## Macaca fascicularis STX1B (Syntaxin 1B) [A0A2K5V277]

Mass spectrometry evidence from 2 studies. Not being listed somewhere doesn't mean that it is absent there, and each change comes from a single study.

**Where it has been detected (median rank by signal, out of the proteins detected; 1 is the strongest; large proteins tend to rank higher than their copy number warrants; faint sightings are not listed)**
* cerebral cortex — no. 58 of 5300 (1 study)
* spinal cord — no. 150 of 5200 (1 study)

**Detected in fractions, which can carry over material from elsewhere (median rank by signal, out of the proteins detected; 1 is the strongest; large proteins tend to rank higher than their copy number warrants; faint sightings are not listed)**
* cerebral cortex, synaptosomes — no. 56 of 7900 (1 study)